# Library-matched metabolites in extracts of Streptomyces sp. 11-1-2 grown on yeast extract-malt extract-starch agar

Streptomyces sp. 11-1-2 causes potato common scab and was isolated from a scabby tuber in Newfoundland. Unlike most scab pathogens it does not rely on thaxtomin A, but it makes the phytotoxins nigericin and geldanamycin. Here the strain was grown for 14 days on yeast extract-malt extract-starch (YMS) agar, a medium on which its extracts are strongly phytotoxic. The whole plate cultures were extracted with organic solvent and analysed by LC-MS/MS, and compounds were named by matching fragment spectra against public reference libraries.

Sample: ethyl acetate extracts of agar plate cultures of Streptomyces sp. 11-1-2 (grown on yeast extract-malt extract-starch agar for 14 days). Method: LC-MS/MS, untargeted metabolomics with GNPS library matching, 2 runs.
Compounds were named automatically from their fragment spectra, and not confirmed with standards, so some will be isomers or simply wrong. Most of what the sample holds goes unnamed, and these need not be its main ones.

- 1-Acetyl-beta-carboline [found in 1 of 2 runs]
- 3-Amino-5-hydroxybenzoic acid [found in 1 of 2 runs]
- Pterin [found in 1 of 2 runs]
- Val-Trp [found in 1 of 2 runs]

3-Amino-5-hydroxybenzoic acid is the starter unit for ansamycin polyketides such as geldanamycin, so finding it fits this strain's known chemistry. 1-Acetyl-beta-carboline is a known Streptomyces alkaloid. Library matching names only a small share of the features.